# Sus scrofa DNA-directed RNA polymerase subunit beta (POLR2B) [I3LGP4]

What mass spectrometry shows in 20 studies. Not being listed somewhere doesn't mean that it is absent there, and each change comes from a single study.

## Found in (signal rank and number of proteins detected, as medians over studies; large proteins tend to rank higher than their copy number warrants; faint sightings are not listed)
peripheral blood mononuclear cells	#900 of 2800 (1 study)
granulosa cells	#1100 of 3700 (2 studies, 710 to 1400)
heart	#960 of 2400 (1 study)
kidney	#1300 of 3300 (1 study)
endometrium	#1700 of 5100 (1 study)
pancreatic ductal organoids	#2300 of 8300 (1 study)
pituitary gland	#2100 of 6400 (1 study)
anterior pituitary cells	#2100 of 6400 (1 study)
lung lower lobe	#1500 of 3200 (1 study)
lung upper lobe	#1500 of 2900 (1 study)
left atrium	#2000 of 5200 (1 study)
left ventricle	#2000 of 5000 (1 study)
right atrium	#2000 of 5200 (1 study)
right ventricle	#2000 of 5000 (1 study)
airway leukocytes	#1500 of 2400 (1 study)
pancreas	#2600 of 6500 (2 studies, 2000 to 3200)
lung	#2600 of 6100 (1 study)
ileum	#1900 of 3300 (1 study)
jejunum	#2000 of 3500 (1 study)
longissimus dorsi muscle	#2800 of 5100 (1 study)
liver	#3100 of 5600 (1 study)
lung	#3100 of 4600 (1 study)

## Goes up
skeletal muscle (tibialis cranialis) of 3.5-month-old pigs | Duchenne muscular dystrophy model (DMD exon 52 deletion) vs wild type | 1.7x (n=3)